## PSMG1, Proteasome assembly chaperone 1, Gallus gallus

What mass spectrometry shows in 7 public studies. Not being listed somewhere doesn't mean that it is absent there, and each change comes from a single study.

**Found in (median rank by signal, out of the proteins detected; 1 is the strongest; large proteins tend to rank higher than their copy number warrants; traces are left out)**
liver: no. 1300 of 5300 (1 study)
midbrain: no. 1500 of 5800 (1 study)
brain: no. 2500 of 6300 (1 study)
chondrogenic micromass culture: no. 3100 of 5900 (1 study)
DT40 cells: no. 3000 of 5100 (2 studies, 2500 to 3600)
bursa of Fabricius (Gallus gallus with Reticuloendotheliosis virus): no. 3500 of 5600 (1 study)